Title: Metabolites identified by spectral library matching in pooled tissues of balloon flower (Platycodon grandiflorus)

Platycodon grandiflorus, the balloon flower, is a bellflower-family perennial. Its root is used as a food and in traditional medicine, chiefly for its triterpenoid saponins (platycodins). Tissues from several plant organs were profiled together by liquid chromatography with tandem mass spectrometry, and compounds were named by matching their fragment spectra to reference libraries.

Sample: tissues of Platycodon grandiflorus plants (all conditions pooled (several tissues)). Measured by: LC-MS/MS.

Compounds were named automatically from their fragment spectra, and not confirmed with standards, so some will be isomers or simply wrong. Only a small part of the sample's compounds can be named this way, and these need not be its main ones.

* 2-Isopropylmalic acid
* 3-O-Feruloylquinic acid
* 4-Oxododecanedioic acid
* 5'-Deoxy-5'-(methylsulfinyl)adenosine
* 5'-Methylthioadenosine
* Adenine
* Azelaic acid
* CAR 2:0
* Chlorogenic acid
* Choline
* Chrysin
* Citramalic acid
* Citric acid
* Cryptochlorogenic acid
* Glutamic acid
* Glutamine
* Guanine
* Guanosine
* Isofraxidin
* Jasmonic acid
* Loliolide
* Methionine
* Methyl ferulate
* N-Acetylphenylalanine
* N-Acetyltryptophan
* N6-Threonylcarbamoyladenosine
* Pantothenic acid
* Phenylalanine
* Phosphocholine
* Pinoresinol
* Quinic acid
* Riboflavin
* Sebacic acid
* Secoisolariciresinol
* Sinapaldehyde
* Sinapic acid
* Syringaldehyde
* Syringic acid
* Thr-Phe
* Tryptophan
* Valylphenylalanine
* Vicenin 2

Hydroxycinnamate esters of quinic acid are well represented, including chlorogenic, cryptochlorogenic and 3-O-feruloylquinic acids, alongside free quinic acid. Syringyl-type phenylpropanoids (sinapic acid, sinapaldehyde, syringaldehyde, syringic acid) and the lignans pinoresinol and secoisolariciresinol reflect the phenylpropanoid pathway that supplies lignin and lignans. The platycodin saponins that characterize this plant are not among these identifications, which likely reflects the reference libraries used for matching rather than their true levels.